== Homo sapiens NCAPG2 – Condensin-2 complex subunit G2 (entries 1 to 237 of 474) ==

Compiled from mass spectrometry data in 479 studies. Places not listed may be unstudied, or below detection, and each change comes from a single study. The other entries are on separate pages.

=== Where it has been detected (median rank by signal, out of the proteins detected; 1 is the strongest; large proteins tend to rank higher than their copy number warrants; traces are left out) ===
  cervical squamous cell carcinoma cells: #740 of 6300 (1 study)
  Panc 10.05 cells: #860 of 5500 (1 study)
  LM2 cells: #1100 of 7400 (1 study)
  SNU-C5 cells (Homo sapiens with Escherichia coli): #1300 of 9100 (1 study)
  NALM-6 cells: #1300 of 8100 (1 study)
  OCI-Ly1 cells: #1300 of 7900 (1 study)
  SNU-C5 cells: #1300 of 8000 (1 study)
  HPAC cells: #1200 of 6100 (1 study)
  3D bone model: #880 of 3300 (1 study)
  MDA-MB-231-LM2 cells: #1200 of 5600 (1 study)
  WaGa cells (Homo sapiens with Merkel cell polyomavirus): #1200 of 4200 (1 study)
  TIG-3 cells: #1600 of 6700 (1 study)
  K029A cells: #1600 of 6600 (1 study)
  MKL-1 cells (Homo sapiens with Merkel cell polyomavirus): #1300 of 3900 (1 study)
  ovarian clear cell carcinoma cells: #1600 of 6100 (1 study)
  Merkel cell carcinoma xenograft tumor (Homo sapiens with Mus musculus): #2100 of 11000 (1 study)
  CD8+ CAR-T cells: #1700 of 6400 (1 study)
  OVCAR-8 cells: #1700 of 6600 (1 study)
  U1 cells (Homo sapiens with Human immunodeficiency virus 1): #1700 of 6400 (1 study)
  low-grade serous ovarian cancer cells: #1300 of 3400 (1 study)
  MEL202 R625G-DEG cells: #1900 of 7900 (1 study)
  1321N1 cells: #2300 of 11000 (1 study)
  MOLT-4 cells: #1700 of 5600 (2 studies, 1500 to 1800)
  AsPC-1 cells: #1900 of 6700 (1 study)
  Flp-In T-REx 293 cells: #2100 of 8300 (1 study)
  U-937 cells: #1800 of 6400 (3 studies, 1700 to 3100)
  MRC-5 cells: #1400 of 3500 (1 study)
  1BR3-hTERT cells: #2000 of 7400 (1 study)
  TEX cells: #2000 of 6800 (1 study)
  lymphoma cell lines: #2300 of 9100 (1 study)
  SEM cells: #2200 of 8100 (1 study)
  NCI-H929 cells: #2300 of 8500 (1 study)
  Mast97 cells: #2300 of 8700 (1 study)
  D283 Med cells: #2400 of 9600 (1 study)
  PeTa cells: #1500 of 3700 (1 study)
  JJN-3 cells: #2300 of 8400 (1 study)
  SW1990 cells: #2100 of 7000 (1 study)
  KBM-7 cells: #2200 of 7500 (1 study)
  MAST109 cells: #2400 of 8700 (1 study)
  giant cell tumor of bone cells: #2200 of 7000 (1 study)
  NCI-H660 cells: #2500 of 9500 (1 study)
  HT-1080 cells: #2400 of 8500 (2 studies, 2200 to 2600)
  KM12 cells: #2200 of 6700 (1 study)
  SCaBER cells: #2000 of 5400 (1 study)
  RC-K8 cells: #2400 of 7800 (1 study)
  MIA PaCa-2 cells: #2200 of 6500 (4 studies, 1900 to 2700)
  BLM cells: #2400 of 7700 (1 study)
  skeletal muscle fibers: #1600 of 3200 (1 study)
  SK-MEL-28 cells: #2900 of 11000 (1 study)
  osteoblasts: #2400 of 7100 (1 study)
  LNCaP AI cells: #2300 of 6700 (1 study)
  SK-BR-3 cells: #2100 of 5600 (1 study)
  C-28/I2 cells: #1800 of 3800 (1 study)
  SU.86.86 cells: #2600 of 7900 (1 study)
  osteosarcoma cells: #2400 of 7100 (1 study)
  OV81.2 cells: #2500 of 7200 (1 study)
  COR-L24 cells: #2700 of 8500 (1 study)
  A673 cells: #2300 of 5900 (2 studies, 1300 to 3200)
  293T cells (Homo sapiens with Severe acute respiratory syndrome coronavirus 2): #2600 of 7600 (1 study)
  T-REx-293 cells: #2500 of 7100 (2 studies, 2300 to 2700)
  HL-60 cells: #2200 of 5500 (4 studies, 1400 to 3000)
  bone marrow mesenchymal stem cells: #2500 of 7100 (1 study)
  Jurkat cells: #2400 of 6700 (12 studies, middle half 2200 to 3000)
  CHME3 cells: #1800 of 3800 (1 study)
  bladder cancer cell lines: #2100 of 4900 (1 study)
  SNU-423 cells: #2500 of 6600 (1 study)
  HaCaT cells (Homo sapiens with Human alphaherpesvirus 1): #2500 of 6600 (1 study)
  hESC-derived organoids: #2600 of 7200 (1 study)
  fibroblasts: #2700 of 7500 (2 studies, 2500 to 2800)
  22Rv1 cells: #2500 of 6300 (4 studies, 1100 to 4000)
  Huh7 cells (Homo sapiens with MERS coronavirus): #2600 of 6900 (1 study)
  293T cells: #2300 of 5400 (2 studies, 2000 to 2500)
  SUM159PT cells: #2500 of 6400 (3 studies, 2100 to 2700)
  A549 cells (Homo sapiens with Influenza B virus): #2300 of 5300 (1 study)
  KCNR cells: #3000 of 8700 (1 study)
  T24 cells: #2800 of 7700 (2 studies, 1800 to 3800)
  THP-1 cells: #2500 of 6100 (10 studies, middle half 1700 to 3600)
  NCI-H23 cells: #2500 of 6100 (2 studies)
  HAP1 cells: #2700 of 7100 (10 studies, middle half 1900 to 3300)
  Huh7 cells (Homo sapiens with Severe acute respiratory syndrome coronavirus 2): #2800 of 7600 (1 study)
  SK-MEL-147 cells: #2900 of 8000 (1 study)
  fibroblasts (Homo sapiens with Murine respirovirus): #2700 of 7300 (1 study)
  MNT-1 cells: #2400 of 5800 (2 studies, 1800 to 3100)
  ovarian tumor: #2800 of 7300 (1 study)
  peripheral blood AML blasts: #2500 of 5500 (1 study)
  MDA-MB-468 cells: #2700 of 6700 (3 studies, 1700 to 3800)
  LS180 cells: #3500 of 11000 (1 study)
  NCI-H2030 cells: #3000 of 7900 (1 study)
  THP-1 macrophages (Homo sapiens with Vaccinia virus): #2800 of 7200 (1 study)
  LPS141 cells: #3000 of 8200 (1 study)
  Calu-3 cells: #2900 of 7400 (1 study)
  NCI-H1975 cells: #3000 of 7900 (1 study)
  HEK293 cells: #2900 of 7100 (31 studies, middle half 2300 to 3800)
  AC16 cells: #2700 of 6500 (2 studies, 2300 to 3200)
  SaOS-2 cells: #2900 of 7000 (1 study)
  HEK293T cells: #2700 of 6300 (28 studies, middle half 2400 to 3400)
  Hep3B2.1-7 cells: #2800 of 6600 (1 study)
  HSMM-C3 cells: #2200 of 4100 (1 study)
  cultured breast cell line: #2900 of 6900 (1 study)
  embryoid bodies: #2900 of 7200 (1 study)
  Ewing sarcoma cells: #3000 of 7300 (1 study)
  DAOY cells: #2700 of 5900 (2 studies, 1800 to 3600)
  A431 cells: #3100 of 8000 (2 studies)
  OCI-AML3 cells: #2500 of 5200 (2 studies, 2100 to 3000)
  Caco-2 cells (Homo sapiens with Severe acute respiratory syndrome coronavirus 2): #3000 of 7400 (1 study)
  pancreatic stellate cells: #2300 of 4200 (1 study)
  RS4;11 cells: #2700 of 5800 (1 study)
  K562 cells: #3000 of 6900 (16 studies, middle half 2300 to 3400)
  Ishikawa cells: #3000 of 6800 (1 study)
  melanoma cells: #3100 of 7400 (1 study)
  cultured cancer cells: #3300 of 8300 (1 study)
  BT-549 cells: #3100 of 7200 (2 studies, 2800 to 3400)
  RKO cells: #2900 of 6500 (6 studies, 1800 to 4200)
  U2OS cells: #3000 of 7000 (10 studies, middle half 2700 to 3500)
  NCI-H1568 cells: #3100 of 7200 (1 study)
  HaCaT cells: #3300 of 8400 (3 studies, 2200 to 4700)
  cancer cell lines: #3000 of 6900 (2 studies, 2000 to 4100)
  ML-2 cells: #2800 of 5800 (1 study)
  pelvis bone marrow: #2700 of 5500 (1 study)
  induced pluripotent stem cells: #3200 of 7700 (14 studies, middle half 2700 to 3500)
  THP-1 macrophages: #2900 of 6300 (2 studies, 2900 to 3000)
  Ewing sarcoma xenograft tumors (Homo sapiens with Mus musculus): #2800 of 5600 (1 study)
  SK-N-BE(2) cells: #3000 of 6600 (2 studies, 2900 to 3100)
  A549 cells (Homo sapiens with Human adenovirus C serotype 5): #2800 of 5600 (1 study)
  peripheral blood leukemia cells: #2800 of 5600 (2 studies)
  high-grade glioma: #2500 of 4600 (1 study)
  T-ALL cells: #3200 of 7500 (1 study)
  Calu-3 cells (Homo sapiens with Severe acute respiratory syndrome coronavirus 2): #3200 of 7400 (2 studies, 3100 to 3400)
  UM-UC-3 cells: #2700 of 5200 (1 study)
  Flp-In 293 cells: #3300 of 7700 (1 study)
  HepAD38 cells: #2500 of 4400 (1 study)
  HUVEC-CS cells: #2900 of 5900 (1 study)
  CD4+ T cells: #3300 of 7700 (2 studies, 3100 to 3500)
  SK-N-BE(2) cells (Homo sapiens with Human alphaherpesvirus 3): #2800 of 5600 (1 study)
  HT-29 cells: #3500 of 8300 (4 studies, 2500 to 5200)
  Expi293F cells: #2200 of 3400 (1 study)
  NB4 cells: #3000 of 6000 (1 study)
  HMC3 cells: #3400 of 8100 (2 studies, 3000 to 3900)
  vertebra bone marrow: #2800 of 5400 (1 study)
  glioblastoma cells: #3200 of 6800 (2 studies, 2400 to 3900)
  iPS cells: #3200 of 7100 (2 studies, 2800 to 3700)
  MCF7 and T47D cells: #3300 of 7400 (1 study)
  QBI-293 cells: #3200 of 7000 (1 study)
  THP-1 cells (Homo sapiens with Semliki Forest virus): #2700 of 4900 (1 study)
  BT-20 cells: #3500 of 8100 (1 study)
  LX-2 cells: #3300 of 7300 (2 studies, 1700 to 4900)
  A2780 cells: #3300 of 7300 (3 studies, 1300 to 3500)
  EBC-1 cells: #3300 of 7100 (1 study)
  SH-SY5Y cells: #3400 of 7500 (12 studies, middle half 2600 to 4000)
  HCT116 cells: #3200 of 6500 (18 studies, middle half 2900 to 3500)
  MDA-MB-231 cells: #3100 of 6400 (15 studies, middle half 2400 to 3500)
  RCC4 cells: #3100 of 6300 (1 study)
  JeKo-1 cells: #2900 of 5500 (1 study)
  MM.1S cells: #3300 of 6800 (5 studies, 1200 to 3600)
  HCT-15 cells: #2900 of 5400 (1 study)
  HFFF-TERT fibroblasts (Homo sapiens with human cytomegalovirus): #3000 of 5800 (1 study)
  GAMG cells: #3300 of 7000 (2 studies, 3000 to 3700)
  OVCAR-3 cells: #3700 of 8700 (2 studies, 3400 to 4000)
  Ramos cells: #3300 of 6700 (2 studies, 3000 to 3500)
  embryonic stem cells: #3600 of 8100 (4 studies, 1500 to 4200)
  OE33 cells: #3000 of 5500 (1 study)
  MCF-7 cells: #3500 of 7600 (12 studies, middle half 2700 to 4100)
  PNT1A cells: #3000 of 5300 (1 study)
  T cells: #2900 of 5100 (3 studies, 2100 to 3500)
  KYSE-270 cells: #3700 of 8300 (1 study)
  SK-MEL-2 cells: #3300 of 6600 (1 study)
  A549 cells (Homo sapiens with Simian adenovirus Y25 with Severe acute respiratory syndrome coronavirus 2): #3300 of 6400 (1 study)
  RH36 cells: #2700 of 4300 (1 study)
  CD4+ CAR-T cells: #3000 of 5100 (1 study)
  MelJuSo cells: #3400 of 6700 (1 study)
  PL-21 cells: #3100 of 5700 (1 study)
  MM6 cells: #3200 of 5900 (1 study)
  induced neurons: #3800 of 8100 (2 studies, 1300 to 6200)
  gastric cancer cell lines: #3600 of 7500 (1 study)
  Huh7 cells: #3600 of 7400 (6 studies, 2600 to 4900)
  BE(2)-C cells: #3600 of 7400 (1 study)
  DLD-1 cells: #3400 of 6600 (5 studies, 1600 to 4100)
  SK-MEL-239 cells: #2900 of 4700 (1 study)
  SW480 cells: #3500 of 6900 (7 studies, 3300 to 4200)
  A1847 cells: #2800 of 4400 (1 study)
  OCI-AML2 cells: #3100 of 5200 (2 studies, 3000 to 3100)
  IMR-90 cells: #3700 of 7500 (1 study)
  RD cells: #3700 of 7700 (2 studies, 3300 to 4200)
  451Lu cells: #2700 of 4000 (1 study)
  KG-1 cells: #3300 of 6000 (1 study)
  U-87 MG cells: #3800 of 7900 (2 studies, 3600 to 4000)
  A375 cells: #3700 of 7400 (6 studies, 2000 to 4000)
  iPSC-derived astrocytes (Homo sapiens with JC polyomavirus): #3700 of 7600 (1 study)
  Caco-2 cells: #3600 of 7100 (2 studies, 3000 to 4300)
  NT2-D1 cells: #3100 of 5000 (1 study)
  HEK293T cells (Homo sapiens with Severe acute respiratory syndrome coronavirus 2): #3200 of 5200 (1 study)
  neural progenitor cells: #3800 of 7500 (2 studies, 3300 to 4300)
  LNCaP cells: #3500 of 6600 (3 studies, 3500 to 4100)
  WM239A cells: #3700 of 7200 (1 study)
  H441 cells: #3900 of 7700 (2 studies, 3600 to 4100)
  A-498 cells: #3800 of 7400 (1 study)
  MCF10A cells: #3800 of 7400 (3 studies, 2100 to 6400)
  A549-ACE2 cells (Homo sapiens with Severe acute respiratory syndrome coronavirus 2): #3200 of 5200 (1 study)
  skin fibroblasts: #2800 of 4100 (1 study)
  MOLM-13 cells: #3400 of 5800 (3 studies, 2100 to 4000)
  Mono-Mac-6 cells: #3400 of 6000 (1 study)
  PANC-1 cells: #4000 of 7800 (3 studies, 1800 to 4300)
  EA.hy926 cells: #4000 of 7900 (2 studies, 3700 to 4200)
  PEO1 cells: #3500 of 6300 (1 study)
  tumor pericytes: #3400 of 5600 (1 study)
  GP2d cells: #3500 of 6200 (1 study)
  Huh7 cells (Homo sapiens with SARS coronavirus): #3600 of 6500 (1 study)
  stem cell-derived cerebral organoids: #3400 of 5600 (1 study)
  placenta barrier model: #3800 of 7200 (1 study)
  IGROV1 cells: #3200 of 5200 (1 study)
  hTERT RPE-1 cells: #4000 of 7800 (2 studies, 3700 to 4200)
  HCCLM3 cells: #3400 of 5800 (1 study)
  Kasumi-1 cells: #3500 of 5900 (1 study)
  Burkitt lymphoma tumor: #3200 of 4900 (1 study)
  OV231 cells: #3800 of 7200 (1 study)
  ES-2 cells: #3200 of 4800 (1 study)
  prostate cancer cells: #4200 of 8400 (2 studies, 3800 to 4500)
  SIG-M5 cells: #3500 of 5800 (1 study)
  HFFF-TERT fibroblasts (Homo sapiens with Vaccinia virus): #3800 of 6900 (2 studies, 3700 to 3900)
  pancreatic cancer cells: #3600 of 6300 (1 study)
  LS174T cells: #3600 of 6000 (1 study)
  glioma stem cells: #4300 of 8500 (2 studies, 3500 to 5000)
  OCI-AML5 cells: #3600 of 5900 (1 study)
  HepG2 cells: #4100 of 7800 (8 studies, middle half 3500 to 4900)
  foreskin fibroblasts: #3900 of 7200 (1 study)
  DKFZ-BT66 cells: #3500 of 5700 (1 study)
  DU145 cells: #3700 of 6200 (2 studies, 3400 to 3900)
  medulloblastoma tumor: #4200 of 8300 (1 study)
  H4 cells: #3300 of 5100 (1 study)
  TT cells: #4200 of 8100 (1 study)
  HEK293 Flp-In cells: #4300 of 8400 (1 study)
  KG-1a cells: #3600 of 6000 (1 study)
  SW1463 cells: #4400 of 8600 (1 study)
  cancer-associated fibroblasts: #3900 of 6700 (2 studies, 3800 to 3900)
  PLB-985 cells: #3600 of 5900 (1 study)
  T47D cells: #3700 of 5900 (3 studies, 2100 to 3800)
  EOL-1 cells: #3600 of 5900 (1 study)